eutC – Ethanolamine ammonia-lyase small subunit in Pseudomonas putida

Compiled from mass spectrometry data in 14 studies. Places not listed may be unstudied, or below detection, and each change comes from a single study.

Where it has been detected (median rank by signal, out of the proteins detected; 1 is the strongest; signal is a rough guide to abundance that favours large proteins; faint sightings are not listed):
  cultured cells  no. 1000 of 2100 (12 studies, middle half 780 to 1300)

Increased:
  fleQ deletion vs parent strain, in engineered Pseudomonas putida KT2440 strain 2162 cells: 1.6× (n=4)
  gacA deletion vs parent strain, in engineered Pseudomonas putida KT2440 strain 2162 cells: 2.1× (n=4)
  acetate vs glucose as carbon source, in Pseudomonas putida KT2440 wild-type strain cultures: 12× (n=3)
  evolved strain LSM1 vs parental strain JE3692, both in high sugar mixture medium, in cells of engineered Pseudomonas putida KT2440 strains: 3.5× (n=4)
  48 h vs 8 h in deepwell plates, in Pseudomonas putida KT2440 engineered strain 2595: 2.5× (n=3)
  CRISPRi PP_0751+PP_4191 vs control strain, in Pseudomonas putida KT2440 CRISPRi strains engineered for isoprenol production: 2.1× (n=3)
  CRISPRi PP_0751+PP_4192 vs control strain, in Pseudomonas putida KT2440 CRISPRi strains engineered for isoprenol production: 2× (n=3)
  CRISPRi PP_0812+PP_0813 vs control strain, in Pseudomonas putida KT2440 CRISPRi strains engineered for isoprenol production: 1.9× (n=3)
  CRISPRi PP_0813+PP_0814+PP_0815 vs control strain, in Pseudomonas putida KT2440 CRISPRi strains engineered for isoprenol production: 1.9× (n=3)

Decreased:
  p-coumarate added to D-alanine and L-malate vs D-alanine and L-malate alone, in engineered Pseudomonas putida KT2440 strain grown in M9 minimal medium: 3.1× (n=3)
  isoprenol vs no isoprenol, in Pseudomonas putida KT2440 strain HGL0500 cultured in M9 glucose medium: 3.3× (n=3)
  CRISPRi of PP_0226, PP_0597, PP_4678 vs control strain, in Pseudomonas putida KT2440 cultures: 2.9× (n=3)
  CRISPRi of PP_0813, PP_1769, PP_4189 vs control strain, in Pseudomonas putida KT2440 isoprenol-producing CRISPRi strains: 3.9× (n=3)